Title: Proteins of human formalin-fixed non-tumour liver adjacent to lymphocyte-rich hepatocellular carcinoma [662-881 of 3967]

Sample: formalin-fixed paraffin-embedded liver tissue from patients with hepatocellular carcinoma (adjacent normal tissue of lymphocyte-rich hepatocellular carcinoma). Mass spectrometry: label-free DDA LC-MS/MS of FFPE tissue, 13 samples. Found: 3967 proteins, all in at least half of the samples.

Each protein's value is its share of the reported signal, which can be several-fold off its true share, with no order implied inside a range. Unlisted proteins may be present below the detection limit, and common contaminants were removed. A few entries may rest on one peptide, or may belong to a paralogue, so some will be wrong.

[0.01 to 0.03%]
A1CF (APOBEC1 complementation factor) [Q9NQ94]; AARS1 (Alanine--tRNA ligase, cytoplasmic) [P49588]; ACACB (Acetyl-CoA carboxylase 2) [O00763]; ACBD5 (Acyl-CoA-binding domain-containing protein 5) [Q5T8D3]; ACP1 (Low molecular weight phosphotyrosine protein phosphatase) [P24666]; ACSF2 (Medium-chain acyl-CoA ligase ACSF2, mitochondrial) [Q96CM8]; ACSM5 (Acyl-coenzyme A synthetase ACSM5, mitochondrial) [Q6NUN0]; ACSS2 (Acetyl-coenzyme A synthetase, cytoplasmic) [Q9NR19]; ACSS3 (Acyl-CoA synthetase short-chain family member 3, mitochondrial) [Q9H6R3]; ADI1 (Acireductone dioxygenase) [Q9BV57]; AGXT2 (Alanine--glyoxylate aminotransferase 2, mitochondrial) [Q9BYV1]; AK1 (Adenylate kinase isoenzyme 1) [P00568]; AKR1B10 (Aldo-keto reductase family 1 member B10) [O60218]; ALDOC (Fructose-bisphosphate aldolase C) [P09972]; ANKFY1 (Rabankyrin-5) [Q9P2R3]; ANXA1 (Annexin A1) [P04083]; ANXA11 (Annexin A11) [P50995]; AP1B1 (AP-1 complex subunit beta-1) [Q10567]; AP2A2 (AP-2 complex subunit alpha-2) [O94973]; ARF4 (ADP-ribosylation factor 4) [P18085]; ARHGDIB (Rho GDP-dissociation inhibitor 2) [P52566].
ARNT (Aryl hydrocarbon receptor nuclear translocator) [P27540]; ARPC1B (Actin-related protein 2/3 complex subunit 1B) [O15143]; ARPC5 (Actin-related protein 2/3 complex subunit 5) [O15511]; ATP5PB (ATP synthase peripheral stalk subunit b, mitochondrial) [P24539]; ATP5PD (ATP synthase peripheral stalk subunit d, mitochondrial) [O75947]; BCKDHA (2-oxoisovalerate dehydrogenase subunit alpha, mitochondrial) [P12694]; BDH2 (Dehydrogenase/reductase SDR family member 6) [Q9BUT1]; C11orf54 (Ester hydrolase C11orf54) [Q9H0W9]; CALD1 (Caldesmon) [Q05682]; CAND1 (Cullin-associated NEDD8-dissociated protein 1) [Q86VP6]; CAP1 (Adenylyl cyclase-associated protein 1) [Q01518]; CAPNS1 (Calpain small subunit 1) [P04632]; CAPZA1 (F-actin-capping protein subunit alpha-1) [P52907]; CAPZB (F-actin-capping protein subunit beta) [P47756]; CFB (Complement factor B) [P00751]; CFH (Complement factor H) [P08603]; CLIC1 (Chloride intracellular channel protein 1) [O00299]; CLUH (Clustered mitochondria protein homolog) [O75153]; CMPK1 (UMP-CMP kinase) [P30085]; COASY (Bifunctional coenzyme A synthase) [Q13057]; COPB2 (Coatomer subunit beta') [P35606].
CORO1B (Coronin-1B) [Q9BR76]; CORO1C (Coronin-1C) [Q9ULV4]; COX4I1 (Cytochrome c oxidase subunit 4 isoform 1, mitochondrial) [P13073]; COX5B (Cytochrome c oxidase subunit 5B, mitochondrial) [P10606]; COX7A2 (Cytochrome c oxidase subunit 7A2, mitochondrial) [P14406]; CPNE3 (Copine-3) [O75131]; CS (Citrate synthase, mitochondrial) [O75390]; CTNNA1 (Catenin alpha-1) [P35221]; CTSG (Cathepsin G) [P08311]; CYP3A5 (Cytochrome P450 3A5) [P20815]; DDX5 (Probable ATP-dependent RNA helicase DDX5) [P17844]; DHCR24 (Delta(24)-sterol reductase) [Q15392]; DHX15 (ATP-dependent RNA helicase DHX15) [O43143]; DLD (Dihydrolipoyl dehydrogenase, mitochondrial) [P09622]; DNPH1 (5-hydroxymethyl-dUMP N-hydrolase) [O43598]; DPP4 (Dipeptidyl peptidase 4) [P27487]; DSP (Desmoplakin) [P15924]; ECHDC1 (Ethylmalonyl-CoA decarboxylase) [Q9NTX5]; EEF1B2 (Elongation factor 1-beta) [P24534]; EIF2S1 (Eukaryotic translation initiation factor 2 subunit 1) [P05198]; EIF3A (Eukaryotic translation initiation factor 3 subunit A) [Q14152].
EIF3C (Eukaryotic translation initiation factor 3 subunit C) [Q99613]; ENO3 (Beta-enolase) [P13929]; EPRS1 (Bifunctional glutamate/proline--tRNA ligase) [P07814]; ERLIN1 (Erlin-1) [O75477]; ERO1A (ERO1-like protein alpha) [Q96HE7]; ERP44 (Endoplasmic reticulum resident protein 44) [Q9BS26]; ETF1 (Eukaryotic peptide chain release factor subunit 1) [P62495]; EZR (Ezrin) [P15311]; F2 (Prothrombin) [P00734]; FAM120A (Constitutive coactivator of PPAR-gamma-like protein 1) [Q9NZB2]; FBL (rRNA 2'-O-methyltransferase fibrillarin) [P22087]; FBP2 (Fructose-1,6-bisphosphatase isozyme 2) [O00757]; FKBP4 (Peptidyl-prolyl cis-trans isomerase FKBP4) [Q02790]; FSCN1 (Fascin) [Q16658]; FUBP3 (Far upstream element-binding protein 3) [Q96I24]; GALT (Galactose-1-phosphate uridylyltransferase) [P07902]; GAMT (Guanidinoacetate N-methyltransferase) [Q14353]; GAPVD1 (GTPase-activating protein and VPS9 domain-containing protein 1) [Q14C86]; GATD3B (Glutamine amidotransferase-like class 1 domain-containing protein 3B, mitochondrial) [A0A0B4J2D5]; GC (Vitamin D-binding protein) [P02774]; GCAT (2-amino-3-ketobutyrate coenzyme A ligase, mitochondrial) [O75600].
GFPT1 (Glutamine--fructose-6-phosphate aminotransferase [isomerizing] 1) [Q06210]; GFUS (GDP-L-fucose synthase) [Q13630]; GGH (Gamma-glutamyl hydrolase) [Q92820]; GLOD4 (Glyoxalase domain-containing protein 4) [Q9HC38]; GLUL (Glutamine synthetase) [P15104]; GLYCTK (Glycerate kinase) [Q8IVS8]; GNAS (Guanine nucleotide-binding protein G(s) subunit alpha isoforms XLas) [Q5JWF2]; GNMT (Glycine N-methyltransferase) [Q14749]; GPX2 (Glutathione peroxidase 2) [P18283]; GSR (Glutathione reductase, mitochondrial) [P00390]; GSS (Glutathione synthetase) [P48637]; GSTZ1 (Maleylacetoacetate isomerase) [O43708]; H1-0 (Histone H1.0) [P07305]; HDGF (Hepatoma-derived growth factor) [P51858]; HEBP1 (Heme-binding protein 1) [Q9NRV9]; HEXB (Beta-hexosaminidase subunit beta) [P07686]; HIBADH (3-hydroxyisobutyrate dehydrogenase, mitochondrial) [P31937]; HLA-A (HLA class I histocompatibility antigen, A alpha chain) [P04439]; HLA-C (HLA class I histocompatibility antigen, C alpha chain) [P10321]; HNRNPD (Heterogeneous nuclear ribonucleoprotein D0) [Q14103]; HNRNPH3 (Heterogeneous nuclear ribonucleoprotein H3) [P31942].
HNRNPU (Heterogeneous nuclear ribonucleoprotein U) [Q00839]; HOGA1 (4-hydroxy-2-oxoglutarate aldolase, mitochondrial) [Q86XE5]; HSD17B11 (Estradiol 17-beta-dehydrogenase 11) [Q8NBQ5]; HSDL2 (Hydroxysteroid dehydrogenase-like protein 2) [Q6YN16]; HSPA4 (Heat shock 70 kDa protein 4) [P34932]; HYOU1 (Hypoxia up-regulated protein 1) [Q9Y4L1]; IGHG2 (Immunoglobulin heavy constant gamma 2) [P01859]; IGKV2-40 (Immunoglobulin kappa variable 2-40) [A0A087WW87]; ITGA1 (Integrin alpha-1) [P56199]; ITGB1 (Integrin beta-1) [P05556]; KMO (Kynurenine 3-monooxygenase) [O15229]; KPNB1 (Importin subunit beta-1) [Q14974]; KYNU (Kynureninase) [Q16719]; LAMC1 (Laminin subunit gamma-1) [P11047]; LAMP1 (Lysosome-associated membrane glycoprotein 1) [P11279]; LDHB (L-lactate dehydrogenase B chain) [P07195]; LDHD (Probable D-lactate dehydrogenase, mitochondrial) [Q86WU2]; LONP1 (Lon protease homolog, mitochondrial) [P36776]; LRBA (Lipopolysaccharide-responsive and beige-like anchor protein) [P50851]; LRRC59 (Leucine-rich repeat-containing protein 59) [Q96AG4]; LTA4H (Leukotriene A-4 hydrolase) [P09960].
LYPLAL1 (Lysophospholipase-like protein 1) [Q5VWZ2]; MAT2B (Methionine adenosyltransferase 2 subunit beta) [Q9NZL9]; MATR3 (Matrin-3) [P43243]; MGST2 (Microsomal glutathione S-transferase 2) [Q99735]; MOGS (Mannosyl-oligosaccharide glucosidase) [Q13724]; MTHFS (5-formyltetrahydrofolate cyclo-ligase) [P49914]; MVP (Major vault protein) [Q14764]; MYH10 (Myosin-10) [P35580]; MYL6 (Myosin light polypeptide 6) [P60660]; MYLK (Myosin light chain kinase, smooth muscle) [Q15746]; NAXD (ATP-dependent (S)-NAD(P)H-hydrate dehydratase) [Q8IW45]; NDUFA13 (NADH dehydrogenase [ubiquinone] 1 alpha subcomplex subunit 13) [Q9P0J0]; NDUFA6 (NADH dehydrogenase [ubiquinone] 1 alpha subcomplex subunit 6) [P56556]; NDUFS3 (NADH dehydrogenase [ubiquinone] iron-sulfur protein 3, mitochondrial) [O75489]; NIPSNAP3A (Protein NipSnap homolog 3A) [Q9UFN0]; NONO (Non-POU domain-containing octamer-binding protein) [Q15233]; ORM2 (Alpha-1-acid glycoprotein 2) [P19652]; OTUB1 (Ubiquitin thioesterase OTUB1) [Q96FW1]; PAPSS2 (Bifunctional 3'-phosphoadenosine 5'-phosphosulfate synthase 2) [O95340]; PARP1 (Poly [ADP-ribose] polymerase 1) [P09874]; PCK1 (Phosphoenolpyruvate carboxykinase, cytosolic [GTP]) [P35558].
PDLIM5 (PDZ and LIM domain protein 5) [Q96HC4]; PLS3 (Plastin-3) [P13797]; PON1 (Serum paraoxonase/arylesterase 1) [P27169]; PON3 (Serum paraoxonase/lactonase 3) [Q15166]; PRPSAP1 (Phosphoribosyl pyrophosphate synthase-associated protein 1) [Q14558]; PSAP (Prosaposin) [P07602]; PSMA2 (Proteasome subunit alpha type-2) [P25787]; PSMB6 (Proteasome subunit beta type-6) [P28072]; PSMC5 (26S proteasome regulatory subunit 8) [P62195]; PSMD11 (26S proteasome non-ATPase regulatory subunit 11) [O00231]; PSMD2 (26S proteasome non-ATPase regulatory subunit 2) [Q13200]; PSMD3 (26S proteasome non-ATPase regulatory subunit 3) [O43242]; RAB6A (Ras-related protein Rab-6A) [P20340]; RALY (RNA-binding protein Raly) [Q9UKM9]; RBP1 (Retinol-binding protein 1) [P09455]; RDH11 (Retinol dehydrogenase 11) [Q8TC12]; RPL5 (Large ribosomal subunit protein uL18) [P46777]; RPL9 (Large ribosomal subunit protein uL6) [P32969]; RPN2 (Dolichyl-diphosphooligosaccharide--protein glycosyltransferase subunit 2) [P04844]; RPS23 (Small ribosomal subunit protein uS12) [P62266]; RPS24 (Small ribosomal subunit protein eS24) [P62847].
S100A4 (Protein S100-A4) [P26447]; S100A8 (Protein S100-A8) [P05109]; S100A9 (Protein S100-A9) [P06702]; SAMM50 (Sorting and assembly machinery component 50 homolog) [Q9Y512]; SAR1A (Small COPII coat GTPase SAR1A) [Q9NR31]; SEC23A (Protein transport protein Sec23A) [Q15436]; SEC61B (Protein transport protein Sec61 subunit beta) [P60468]; SERPINB1 (Leukocyte elastase inhibitor) [P30740]; SERPINB6 (Serpin B6) [P35237]; SERPING1 (Plasma protease C1 inhibitor) [P05155]; SIGMAR1 (Sigma non-opioid intracellular receptor 1) [Q99720]; SLC25A15 (Mitochondrial ornithine transporter 1) [Q9Y619]; SLC25A4 (ADP/ATP translocase 1) [P12235]; SLIRP (SRA stem-loop-interacting RNA-binding protein, mitochondrial) [Q9GZT3]; SMC1A (Structural maintenance of chromosomes protein 1A) [Q14683]; SNRNP70 (U1 small nuclear ribonucleoprotein 70 kDa) [P08621]; SNRPD1 (Small nuclear ribonucleoprotein Sm D1) [P62314]; SNRPD3 (Small nuclear ribonucleoprotein Sm D3) [P62318]; SNX3 (Sorting nexin-3) [O60493]; SOD1 (Superoxide dismutase [Cu-Zn]) [P00441]; SORBS2 (Sorbin and SH3 domain-containing protein 2) [O94875].
SPCS2 (Signal peptidase complex subunit 2) [Q15005]; SRBD1 (S1 RNA-binding domain-containing protein 1) [Q8N5C6]; SRPRA (Signal recognition particle receptor subunit alpha) [P08240]; SRPRB (Signal recognition particle receptor subunit beta) [Q9Y5M8]; SRSF3 (Serine/arginine-rich splicing factor 3) [P84103]; SRSF5 (Serine/arginine-rich splicing factor 5) [Q13243]; SSR4 (Translocon-associated protein subunit delta) [P51571]; STARD10 (START domain-containing protein 10) [Q9Y365]; TAGLN (Transgelin) [Q01995]; TARS1 (Threonine--tRNA ligase 1, cytoplasmic) [P26639]; TCP1 (T-complex protein 1 subunit alpha) [P17987]; TFR2 (Transferrin receptor protein 2) [Q9UP52]; THEM6 (Protein THEM6) [Q8WUY1]; TICAM2 (TIR domain-containing adapter molecule 2) [Q86XR7]; TMED10 (Transmembrane emp24 domain-containing protein 10) [P49755]; TPP2 (Tripeptidyl-peptidase 2) [P29144]; TTC38 (Tetratricopeptide repeat protein 38) [Q5R3I4]; TTR (Transthyretin) [P02766]; UBE2V1 (Ubiquitin-conjugating enzyme E2 variant 1) [Q13404]; UGT1A1 (UDP-glucuronosyltransferase 1A1) [P22309]; UGT1A9 (UDP-glucuronosyltransferase 1A9) [O60656].
UGT2B10 (UDP-glucuronosyltransferase 2B10) [P36537]; UQCRB (Cytochrome b-c1 complex subunit 7) [P14927]; UQCRFS1 (Cytochrome b-c1 complex subunit Rieske, mitochondrial) [P47985]; USO1 (General vesicular transport factor p115) [O60763]; USP5 (Ubiquitin carboxyl-terminal hydrolase 5) [P45974]; UTRN (Utrophin) [P46939]; VDAC2 (Non-selective voltage-gated ion channel VDAC2) [P45880]; VWA8 (von Willebrand factor A domain-containing protein 8) [A3KMH1]; XRCC5 (X-ray repair cross-complementing protein 5) [P13010]; ZNF556 (Zinc finger protein 556) [Q9HAH1].